== Protein abundance in ovaries of non-blood-fed female Aedes aegypti mosquitoes [1-462 of 2313] ==

Ovaries were dissected from adult female Aedes aegypti (Liverpool strain) that had not taken a blood meal, so their follicles had not yet begun yolk uptake. Each sample pooled several pairs of ovaries. Proteins were recovered by boiling the tissue in water and then extracting it with dilute acetic acid, a method that favours small, soluble and basic proteins over membrane-bound and very large ones.

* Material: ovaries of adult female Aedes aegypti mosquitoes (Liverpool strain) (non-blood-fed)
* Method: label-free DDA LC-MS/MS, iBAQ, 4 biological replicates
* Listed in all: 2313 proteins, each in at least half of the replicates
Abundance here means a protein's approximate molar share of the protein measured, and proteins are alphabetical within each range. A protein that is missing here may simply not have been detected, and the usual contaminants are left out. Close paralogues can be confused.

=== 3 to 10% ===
id	protein
XP_001655343.1	high mobility group protein D

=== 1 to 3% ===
id	protein name
XP_001648594.1	60S ribosomal protein L29
XP_001649059.1	60S acidic ribosomal protein P2
XP_001652028.1	ubiquitin-60S ribosomal protein L40
XP_001656939.1	60S acidic ribosomal protein P1
XP_001659166.1	uncharacterized protein LOC5570480
XP_001659963.1actin	actin, muscle
XP_011493143.1	acidic leucine-rich nuclear phosphoprotein 32 family member B
XP_011493435.1	elongation factor 1-alpha
XP_021705025.1	histone H1-like
XP_021706532.1	late histone H2B.L4-like
XP_021706540.1	uncharacterized protein LOC110678229
XP_021706571.1	histone H2A-like
XP_021712449.1	histone H3-like, partial

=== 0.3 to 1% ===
id	protein
XP_001648108.1	cofilin/actin-depolymerizing factor homolog
XP_001648452.3	peroxiredoxin 1
XP_001648857.2	translin
XP_001648896.1	60S ribosomal protein L5
XP_001649141.1	transketolase-like protein 2
XP_001649285.1	elongation factor 2 isoform X2
XP_001650445.1	small ubiquitin-related modifier 3
XP_001650617.1	40S ribosomal protein S14
XP_001651042.1	RNA-binding protein squid isoform X4
XP_001652144.1	tubulin alpha-1 chain
XP_001652294.1	40S ribosomal protein S28
XP_001653087.2	40S ribosomal protein SA
XP_001653121.1	40S ribosomal protein S8
XP_001653914.1	uncharacterized protein LOC5580030
XP_001654240.1	maternal protein exuperantia-2
XP_001654772.1	superoxide dismutase
XP_001655006.1	protein SET
XP_001655016.1	60S acidic ribosomal protein P0
XP_001655111.114-3-3proteinepsilon[Aedes	14-3-3 protein epsilon
XP_001655641.2	heat shock protein 83
XP_001655652.1	nascent polypeptide-associated complex subunit alpha
XP_001656025.1	tubulin beta-1 chain
XP_001656676.1	eukaryotic initiation factor 4A
XP_001657213.1	nucleoplasmin-like protein
XP_001657349.1	probable fatty acid-binding protein
XP_001657499.1	probable elongation factor 1-beta
XP_001657955.1	60S ribosomal protein L31
XP_001659163.2	acidic leucine-rich nuclear phosphoprotein 32 family member A
XP_001659167.2	leucine-rich repeat transmembrane neuronal protein 4 isoform X1
XP_001660320.1	40S ribosomal protein S18
XP_001662014.1	protein LSM14 homolog B isoform X2
XP_001662369.1	transcription factor BTF3 homolog 4
XP_001662512.1	nucleoside diphosphate kinase
XP_001664282.1	translationally-controlled tumor protein homolog
XP_011493026.1	glyceraldehyde-3-phosphate dehydrogenase 1
XP_011493402.1	12 kDa FK506-binding protein
XP_021694733.1	acyl-CoA-binding protein
XP_021696001.114-3-3proteinzetaisoformX1	14-3-3 protein zeta isoform X1
XP_021696259.1	60S ribosomal protein L14
XP_021696322.1	60S ribosomal protein L28
XP_021700254.1	profilin
XP_021700879.1	ATP-dependent RNA helicase vasa
XP_021701188.1	enolase
XP_021702045.1	CCHC-type zinc finger protein CG3800
XP_021702823.1	60S ribosomal protein L7a
XP_021703749.1	40S ribosomal protein S21-like
XP_021704310.1	40S ribosomal protein S12
XP_021705595.1	40S ribosomal protein S25
XP_021707697.1	heat shock 70 kDa protein cognate 4
XP_021711736.1	eukaryotic translation initiation factor 5A
XP_021711870.1	nuclear protein 1
XP_021711974.1	40S ribosomal protein S20
XP_021712235.1	peptidyl-prolyl cis-trans isomerase-like
XP_021712610.1	enolase-phosphatase E1

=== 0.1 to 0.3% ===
id	description
XP_001647834.1	60S ribosomal protein L12
XP_001647931.1	40S ribosomal protein S6
XP_001648064.1	60S ribosomal protein L44
XP_001648073.2	brain acid soluble protein 1 isoform X2
XP_001648383.1	protein stunted
XP_001648461.1	aldose reductase isoform X1
XP_001648490.1	stress-induced-phosphoprotein 1
XP_001648854.1	ATPase inhibitor, mitochondrial
XP_001648894.1	proteasome subunit alpha type-5
XP_001649117.1	C-Myc-binding protein
XP_001650059.1	uncharacterized protein CG16817
XP_001650915.1	60S ribosomal protein L38
XP_001651180.1	60S ribosomal protein L35
XP_001651256.1	60S ribosomal protein L35a
XP_001651456.1	60S ribosomal protein L26
XP_001652207.1	60S ribosomal protein L18a
XP_001652323.1	myophilin
XP_001652765.1	myosin-2 essential light chain isoform X2
XP_001652829.1	60S ribosomal protein L9
XP_001652846.1	60S ribosomal protein L21
XP_001652933.1	40S ribosomal protein S29
XP_001653144.1	heterogeneous nuclear ribonucleoprotein 27C
XP_001653165.1	probable small nuclear ribonucleoprotein Sm D1
XP_001653504.1	cytochrome c oxidase subunit 6B1 isoform X2
XP_001653696.1	40S ribosomal protein S15Aa
XP_001653779.1	uncharacterized protein LOC5571752
XP_001653969.1	40S ribosomal protein S9
XP_001654299.1	40S ribosomal protein S2
XP_001654581.2	UV excision repair protein RAD23 homolog B
XP_001654587.1	40S ribosomal protein S10b
XP_001654878.1	thioredoxin-2
XP_001654881.1	recombination repair protein 1 isoform X1
XP_001655146.1	40S ribosomal protein S11
XP_001655176.1	actin-5C
XP_001655246.1	annexin B9 isoform X8
XP_001655578.1	myosin regulatory light chain 2
XP_001655586.1	triosephosphate isomerase
XP_001655769.1	hsc70-interacting protein 1
XP_001655929.1	myosin light chain alkali isoform X1
XP_001655992.1	40S ribosomal protein S26
XP_001656091.1	cytochrome c oxidase subunit NDUFA4
XP_001656140.1	60S ribosomal protein L7
XP_001656190.1	40S ribosomal protein S23
XP_001656504.1	60S ribosomal protein L10a isoform X1
XP_001656680.1	NHP2-like protein 1 homolog
XP_001656734.1	60S ribosomal protein L32
XP_001656820.1	40S ribosomal protein S16
XP_001656828.1	H/ACA ribonucleoprotein complex subunit 2-like protein
XP_001656889.1	40S ribosomal protein S5
XP_001657049.1	40S ribosomal protein S13
XP_001657165.1	la protein homolog
XP_001657403.1	phosphoglycerate mutase 2
XP_001657494.2	clathrin light chain isoform X1
XP_001657711.1	60S ribosomal protein L8
XP_001657881.1	10 kDa heat shock protein, mitochondrial
XP_001658262.2	uncharacterized protein LOC5568940 isoform X2
XP_001658356.1	H/ACA ribonucleoprotein complex subunit 3
XP_001658443.1	protein D2
XP_001658869.1	plasminogen activator inhibitor 1 RNA-binding protein
XP_001659022.1	40S ribosomal protein S3
XP_001659139.1	60S ribosomal protein L24
XP_001659155.1	adenosylhomocysteinase
XP_001659164.1	leucine-rich repeat transmembrane neuronal protein 3
XP_001659432.1	survival motor neuron protein
XP_001659738.1	acidic leucine-rich nuclear phosphoprotein 32 family member A isoform X2
XP_001659921.1	probable elongation factor 1-delta isoform X3
XP_001660027.1	transaldolase
XP_001660169.1	40S ribosomal protein S7
XP_001660544.1	60S ribosomal protein L4
XP_001661109.1	troponin I isoform X2
XP_001661570.1	elongation factor 1-gamma
XP_001661768.1	60S ribosomal protein L27
XP_001661827.1	40S ribosomal protein S15
XP_001661966.1	60S ribosomal protein L36
XP_001662431.1	calmodulin
XP_001663011.1	upstream activation factor subunit spp27
XP_001663045.1	rab GDP dissociation inhibitor alpha
XP_001663129.1	60S ribosomal protein L11
XP_001663268.1	ubiquitin carboxyl-terminal hydrolase
XP_001663282.1	guanine nucleotide-binding protein subunit beta-like protein
XP_001663436.1	60S ribosomal protein L37a
XP_001663765.1	60S ribosomal protein L23
XP_001663844.1	thymosin beta
XP_001663870.2	protein aubergine
XP_001664307.1	thioredoxin domain-containing protein 17
XP_011492944.1	60S ribosomal protein L22
XP_011493055.1	60S ribosomal protein L18 isoform X1
XP_011493218.1	probable 60S ribosomal protein L37-A
XP_011493344.1	uncharacterized protein LOC23687936
XP_011493351.1	glutathione S-transferase 1 isoform X3
XP_011493352.2	glutathione S-transferase 1 isoform X2
XP_011493391.1	translation machinery-associated protein 7 homolog
XP_021693196.1	histone H2A.V
XP_021693730.1	pyruvate kinase isoform X3
XP_021694820.1	programmed cell death protein 4
XP_021695012.1	46 kDa FK506-binding nuclear protein
XP_021695122.1	60S ribosomal protein L15
XP_021695294.1	histone H1
XP_021695708.1	60S ribosomal protein L19
XP_021695756.1	GTP-binding nuclear protein Ran
XP_021696793.1	heat shock protein 67B2 isoform X3
XP_021697332.1	arginine kinase isoform X1
XP_021698198.1	40S ribosomal protein S27
XP_021698972.1	40S ribosomal protein S4
XP_021699452.1	S-methyl-5-thioadenosine phosphorylase
XP_021699661.1	methenyltetrahydrofolate synthase domain-containing protein
XP_021701099.1	myosin heavy chain, muscle
XP_021701850.1	60S ribosomal protein L10
XP_021702711.1	putative ATP-dependent RNA helicase me31b
XP_021704810.1	60S ribosomal protein L13a-like
XP_021704947.1	60S ribosomal protein L6
XP_021705544.1	60S ribosomal protein L13
XP_021705626.1	60S ribosomal protein L27a
XP_021706608.1	40S ribosomal protein S19a
XP_021706834.1	60S ribosomal protein L30
XP_021707380.1	tropomyosin-2 isoform X27
XP_021707995.1	uncharacterized protein LOC5565266
XP_021708362.1	60S ribosomal protein L3
XP_021709066.1	dynein light chain 1, cytoplasmic isoform X2
XP_021709482.1	60S ribosomal protein L17
XP_021709633.1	troponin T, skeletal muscle isoform X5
XP_021709998.1	tropomyosin-1
XP_021710111.1	40S ribosomal protein S3a
XP_021712413.1	40S ribosomal protein S17
XP_021712494.1	death-associated protein 1-like
XP_021713184.1	small nuclear ribonucleoprotein F

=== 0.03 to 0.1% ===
id	protein name
XP_001647884.1	SUMO-activating enzyme subunit 1
XP_001648003.1	glycine-rich RNA-binding protein GRP2A
XP_001648014.1	retinal dehydrogenase 2
XP_001648196.16-phosphogluconolactonase[	6-phosphogluconolactonase
XP_001648293.2	eukaryotic translation initiation factor 4H isoform X1
XP_001648396.2	protein dj-1beta
XP_001648454.11	1,5-anhydro-D-fructose reductase
XP_001648458.1	aldose reductase
XP_001648571.1	ribose-phosphate pyrophosphokinase 1 isoform X4
XP_001648944.1	eukaryotic translation initiation factor 3 subunit M
XP_001649001.1	sex-regulated protein janus-A isoform X2
XP_001649007.1	eukaryotic translation initiation factor 1A, X-chromosomal
XP_001649125.1	ATP synthase subunit d, mitochondrial
XP_001649236.1	cytochrome c-2
XP_001649911.1ADP	ADP,ATP carrier protein 1
XP_001649979.1	40S ribosomal protein S24
XP_001650058.1	cytochrome c oxidase subunit 5A, mitochondrial
XP_001650133.1	phosphoglycerate kinase
XP_001650136.1	cullin-associated NEDD8-dissociated protein 1
XP_001650201.1	serine--tRNA ligase, cytoplasmic
XP_001650228.1	proteasome subunit alpha type-1
XP_001650303.1	ras-related protein Rab-1A
XP_001650331.1	tubulin beta chain
XP_001650394.1	rutC family protein UK114
XP_001650442.1	protein SGT1 homolog
XP_001650472.1	uncharacterized protein LOC5566109
XP_001650660.1	troponin C
XP_001650832.1	phosphoribosylformylglycinamidine synthase
XP_001650853.1	annexin B10 isoform X1
XP_001650977.2	basement membrane-specific heparan sulfate proteoglycan core protein
XP_001650980.2	glutamate--cysteine ligase regulatory subunit
XP_001650993.1	ubiquitin-like modifier-activating enzyme 1
XP_001651005.2	uncharacterized protein LOC5566608
XP_001651045.1	ras GTPase-activating protein-binding protein 1 isoform X1
XP_001651109.1	uncharacterized protein LOC5566701 isoform X3
XP_001651423.1	fructose-bisphosphate aldolase isoform X1
XP_001651458.1	V-type proton ATPase subunit B
XP_001651498.1	proteasome subunit alpha type-7-1
XP_001651590.1	programmed cell death protein 6
XP_001651725.1	heterogeneous nuclear ribonucleoprotein H3 isoform X1
XP_001651784.1	proteasome subunit alpha type-2
XP_001651796.1	eukaryotic translation initiation factor 3 subunit K
XP_001652052.1	programmed cell death protein 5
XP_001652056.2	vitellogenic carboxypeptidase
XP_001652073.1	troponin C isoform X2
XP_001652167.1	RNA-binding protein 8A
XP_001652257.1	dihydropteridine reductase isoform X2
XP_001652273.1	muscle-specific protein 20
XP_001652434.1	probable prefoldin subunit 6
XP_001652452.1	serine/threonine-protein phosphatase PP2A 65 kDa regulatory subunit
XP_001652543.1	proteasome subunit beta type-4
XP_001652587.1	ubiquilin-1
XP_001652605.1	V-type proton ATPase subunit G
XP_001652606.1	tumor protein D54 isoform X5
XP_001652852.1	cAMP-regulated phosphoprotein 19 isoform X1
XP_001653077.1	RNA-binding protein 1 isoform X2
XP_001653182.1	U6 snRNA-associated Sm-like protein LSm2
XP_001653259.2	26S proteasome non-ATPase regulatory subunit 10
XP_001653441.1	RNA polymerase II transcriptional coactivator
XP_001653469.1selenide	selenide, water dikinase
XP_001653701.1	S-phase kinase-associated protein 1
XP_001653775.1	inosine-5-monophosphate dehydrogenase
XP_001653792.1	protein l(2)37Cc
XP_001653843.1	uncharacterized protein LOC5572075
XP_001653862.1	eukaryotic translation initiation factor 3 subunit L
XP_001654039.1	probable nuclear transport factor 2 isoform X1
XP_001654065.1	uncharacterized protein LOC5572533 isoform X1
XP_001654078.2	SAP domain-containing ribonucleoprotein
XP_001654080.1	probable histone-binding protein Caf1
XP_001654090.1	probable small nuclear ribonucleoprotein Sm D2
XP_001654091.1	proteasome subunit alpha type-6
XP_001654110.2	putative peptidyl-prolyl cis-trans isomerase dodo
XP_001654136.1	prefoldin subunit 1
XP_001654319.1	28 kDa heat- and acid-stable phosphoprotein
XP_001654344.1	eukaryotic translation initiation factor 4E isoform X2
XP_001654345.1	four and a half LIM domains protein 2 isoform X2
XP_001654363.1	uncharacterized protein LOC5573031 isoform X2
XP_001654398.2	rRNA 2-O-methyltransferase fibrillarin
XP_001654420.1	polyadenylate-binding protein
XP_001654613.1	FK506-binding protein 59 isoform X1
XP_001654680.1	transitional endoplasmic reticulum ATPase TER94
XP_001654695.2	histone H1, gonadal
XP_001654781.1	26S proteasome non-ATPase regulatory subunit 7
XP_001654799.1	staphylococcal nuclease domain-containing protein 1
XP_001654823.1	obg-like ATPase 1
XP_001654917.1	cytochrome b-c1 complex subunit 6, mitochondrial
XP_001655070.1	paramyosin, long form isoform X1
XP_001655156.1	small nuclear ribonucleoprotein-associated protein B
XP_001655239.2	uridine 5-monophosphate synthase
XP_001655450.2	serine hydroxymethyltransferase, cytosolic isoform X2
XP_001655825.1	V-type proton ATPase subunit E
XP_001655906.1	ATP synthase subunit alpha, mitochondrial
XP_001656105.2	dipeptidyl peptidase 3
XP_001656123.2	probable prefoldin subunit 2
XP_001656348.2	copper transport protein ATOX1
XP_001656392.1	eukaryotic translation initiation factor 3 subunit I
XP_001656487.1	protein arginine N-methyltransferase 1
XP_001656514.2	inorganic pyrophosphatase isoform X2
XP_001656530.1	glutaredoxin 3
XP_001656628.1	cytochrome c oxidase subunit 6A2, mitochondrial
XP_001656737.2	ATP synthase subunit beta, mitochondrial
XP_001656819.1	proteasome subunit beta type-7
XP_001656912.2	H/ACA ribonucleoprotein complex subunit 4
XP_001657084.1	small glutamine-rich tetratricopeptide repeat-containing protein beta
XP_001657106.1	eukaryotic translation initiation factor 6
XP_001657115.1	heterogeneous nuclear ribonucleoprotein M isoform X2
XP_001657314.2	uncharacterized protein LOC5579115
XP_001657489.1	mitochondrial import inner membrane translocase subunit Tim8
XP_001657748.2	calreticulin
XP_001657823.1	proteasome subunit beta type-6
XP_001657837.1	serine/arginine-rich splicing factor 1A
XP_001657864.1	S-formylglutathione hydrolase
XP_001657982.1	heat shock protein beta-1 isoform X4
XP_001658149.1	peroxiredoxin-5, mitochondrial
XP_001658296.1	alanine--tRNA ligase, cytoplasmic
XP_001658306.1	ATP-dependent RNA helicase WM6
XP_001658642.1	serine protease inhibitor 42Dd isoform X5
XP_001658750.1	glutathione S-transferase 1
XP_001658759.1	eukaryotic translation initiation factor 3 subunit H
XP_001659012.2	malate dehydrogenase, mitochondrial
XP_001659032.1	cytoplasmic aconitate hydratase
XP_001659108.1	thioredoxin-like protein 1
XP_001659123.1	myophilin
XP_001659180.1	proteasome inhibitor PI31 subunit
XP_001659196.2	protein disulfide-isomerase A3
XP_001659424.1	barrier-to-autointegration factor
XP_001659450.1	probable small nuclear ribonucleoprotein G
XP_001659486.1	endothelial differentiation-related factor 1 homolog isoform X2
XP_001659715.1	eukaryotic translation initiation factor 3 subunit F
XP_001659877.1	cytochrome c oxidase subunit 6C-2
XP_001660515.1	ATP synthase subunit e, mitochondrial
XP_001660580.2	cytochrome b5
XP_001660595.1	T-complex protein 1 subunit gamma
XP_001660626.1	proteasome subunit alpha type-4
XP_001661011.1	protein lethal(2)essential for life
XP_001661080.1	eukaryotic translation initiation factor eIF1
XP_001661201.1	protein OPI10 homolog
XP_001661366.1	probable prefoldin subunit 4
XP_001661446.1	NADH dehydrogenase [ubiquinone] 1 alpha subcomplex subunit 7
XP_001661504.1	probable small nuclear ribonucleoprotein E
XP_001661657.1	small nuclear ribonucleoprotein Sm D3
XP_001661688.1	histidine triad nucleotide-binding protein 1
XP_001661764.1	60 kDa heat shock protein, mitochondrial
XP_001661804.1	ribose-5-phosphate isomerase
XP_001661825.1	importin subunit alpha-3
XP_001661903.1	alpha-soluble NSF attachment protein
XP_001661907.1	actin-interacting protein 1
XP_001661956.1	protein cup isoform X2
XP_001662178.1	THUMP domain-containing protein 1 homolog
XP_001662239.2	probable phospholipid hydroperoxide glutathione peroxidase isoform X3
XP_001662342.1	thioredoxin domain-containing protein 17
XP_001662345.2	uncharacterized protein LOC5576001
XP_001662411.1	proliferation-associated protein 2G4
XP_001662452.2	ATP synthase-coupling factor 6, mitochondrial
XP_001662624.1	histone H2A-beta, sperm
XP_001662644.1	proliferating cell nuclear antigen
XP_001662665.1	thioredoxin reductase 1, mitochondrial isoform X4
XP_001662676.2	putative pterin-4-alpha-carbinolamine dehydratase
XP_001662725.1	aspartate aminotransferase, cytoplasmic
XP_001662757.1	deoxyuridine 5-triphosphate nucleotidohydrolase
XP_001662847.2	T-complex protein 1 subunit theta
XP_001663181.1	rho GDP-dissociation inhibitor 1 isoform X2
XP_001663201.1	cytochrome c oxidase subunit 5B, mitochondrial
XP_001663853.2	eukaryotic translation initiation factor 2 subunit 1
XP_001664073.1	rutC family protein UK114
XP_001664262.1	proteasome subunit alpha type-3
XP_011492962.1	U6 snRNA-associated Sm-like protein LSm6
XP_011492970.2	ATP synthase subunit delta, mitochondrial
XP_011493093.2	pyrimidodiazepine synthase
XP_011493116.1	protein disulfide-isomerase
XP_011493503.2	H/ACA ribonucleoprotein complex subunit 1
XP_011493522.1	nucleolar protein 56
XP_011493524.1	RNA-binding protein Rsf1
XP_011493533.1	methylosome subunit pICln isoform X1
XP_011493540.1	eukaryotic peptide chain release factor GTP-binding subunit ERF3A isoform X1
XP_011493570.1	ubiquitin carboxyl-terminal hydrolase isozyme L5
XP_011493633.2	farnesol dehydrogenase-like
XP_011493706.2	nucleolar and coiled-body phosphoprotein 1 isoform X2
XP_021693106.1	C-terminal-binding protein isoform X1
XP_021693309.1	NAD(P)H-hydrate epimerase isoform X2
XP_021693379.1	putative aminopeptidase W07G4.4
XP_021693565.1	papilin isoform X3
XP_021693639.1	moesin/ezrin/radixin homolog 1 isoform X6
XP_021693701.1	RNA-binding protein cabeza-like isoform X5
XP_021693719.1	huntingtin-interacting protein K
XP_021693792.1	GILT-like protein 1 isoform X2
XP_021694028.1	cysteine proteinase inhibitor 1
XP_021694661.1	T-complex protein 1 subunit beta
XP_021694723.1	enhancer of rudimentary homolog
XP_021694843.1	high mobility group protein DSP1
XP_021695260.1	chloride intracellular channel exc-4 isoform X3
XP_021695478.1	importin-7
XP_021697144.1	charged multivesicular body protein 4b
XP_021697901.1	O-acetyl-ADP-ribose deacetylase 1 isoform X2
XP_021698346.1	microtubule-associated protein RP/EB family member 1 isoform X3
XP_021698549.1	NSFL1 cofactor p47
XP_021698603.1	TPPP family protein CG45057 isoform X2
XP_021698610.1	ubiquitin-conjugating enzyme E2 N
XP_021698920.1	importin-4
XP_021699088.1	nuclear valosin-containing protein-like
XP_021699134.1	ubiquitin-conjugating enzyme E2 variant 1
XP_021699210.1	spectrin alpha chain isoform X2
XP_021699235.1	uncharacterized protein LOC5577147 isoform X3
XP_021699822.1	heterogeneous nuclear ribonucleoprotein K isoform X1
XP_021700108.1	proteoglycan 4-like
XP_021700481.1	zinc finger CCCH domain-containing protein 11A
XP_021700500.1	serine/threonine-protein phosphatase PP2A
XP_021700839.1	sepiapterin reductase
XP_021700844.1	GMP synthase [glutamine-hydrolyzing] isoform X2
XP_021700868.1	SUMO-activating enzyme subunit 2
XP_021701696.1	protein CDV3 homolog
XP_021701844.1	ubiquitin-conjugating enzyme E2-17 kDa
XP_021702288.1	zinc-type alcohol dehydrogenase-like protein C1773.06c isoform X1
XP_021702918.1	serine/arginine-rich splicing factor 2
XP_021703582.1	T-complex protein 1 subunit epsilon
XP_021703657.1	ubiquitin carboxyl-terminal hydrolase 14
XP_021704013.1	malate dehydrogenase, cytoplasmic isoform X2
XP_021704637.1	larval cuticle protein A3A
XP_021705121.1	uncharacterized protein LOC5579199
XP_021705167.1	alcohol dehydrogenase class-3
XP_021705281.1	hrp65 protein isoform X1
XP_021705653.1	elongin-C
XP_021705979.1	uncharacterized protein LOC5576268
XP_021706118.1	chromobox protein homolog 1
XP_021706262.1	muscle LIM protein Mlp84B isoform X1
XP_021706629.16-phosphogluconatedehydrog	6-phosphogluconate dehydrogenase, decarboxylating
XP_021706703.1	nucleolar protein 58 isoform X1
XP_021707109.1	lactoylglutathione lyase isoform X2
XP_021707251.1	putative ATP synthase subunit f, mitochondrial
XP_021707625.1	ADP-ribosylation factor 1
XP_021708350.1	protein DEK isoform X2
XP_021708353.1	heat shock 70 kDa protein 4 isoform X2
XP_021708473.1	alpha-actinin, sarcomeric isoform X1
XP_021708578.1	eukaryotic translation initiation factor 5
XP_021709029.1	V-type proton ATPase catalytic subunit A
XP_021709361.1	coiled-coil domain-containing protein 124
XP_021709388.1	heat shock 70 kDa protein cognate 2
XP_021709394.1	probable glutamine--tRNA ligase
XP_021709572.1	26S proteasome regulatory subunit 6B
XP_021709632.1	eukaryotic translation initiation factor 2 subunit 3 isoform X2
XP_021709749.1	far upstream element-binding protein 1
XP_021710074.1	lamin Dm0
XP_021710116.1	clathrin heavy chain isoform X2
XP_021711561.1	serine-arginine protein 55-like
XP_021711605.1	ubiquitin carboxyl-terminal hydrolase 5
XP_021711733.1	heat shock 70 kDa protein cognate 3
XP_021712062.1	hydroxyacylglutathione hydrolase, mitochondrial isoform X2
XP_021712519.1	voltage-dependent anion-selective channel
XP_021712686.1	ras-related protein Rab-11B
XP_021712735.1	larval cuticle protein A2B
XP_021712926.1	histone H1-like
XP_021712928.1	histone H1A, sperm-like
XP_021712996.1	heterogeneous nuclear ribonucleoprotein 87F

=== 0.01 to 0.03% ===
gene or accession	name
XP_001649429.1	26S proteasome regulatory subunit 8
XP_001653563.1	cytosolic non-specific dipeptidase
XP_001653657.3	peroxiredoxin-6
XP_001658264.2	nidogen-2
XP_001663131.1	26S proteasome regulatory subunit 7
XP_001663424.2	acidic endochitinase SP2
XP_011493719.1	catalase isoform X2
XP_021701382.1	glyoxylate reductase/hydroxypyruvate reductase isoform X2
XP_021703523.1	glycine--tRNA ligase isoform X2
XP_021703531.1	bolA-like protein 2
XP_021704011.1	ubiquitin thioesterase otubain-like
XP_021705972.1	protein SEC13 homolog
XP_021708087.1	26S proteasome non-ATPase regulatory subunit 6-like
XP_021709261.1	phosphatidylinositol transfer protein alpha isoform isoform X1
XP_021712563.1	protein hu-li tai shao-like isoform X2

Chromatin proteins (high mobility group protein D, several histones), ribosomal proteins and translation factors lead the list, fitting a germline tissue rich in nuclei and poised for growth; the acid extraction also favours such basic proteins. Germline regulators such as maternal protein exuperantia-2 and LSM14 appear among the more abundant proteins. Because of the extraction, abundances reflect the soluble extract rather than the whole tissue.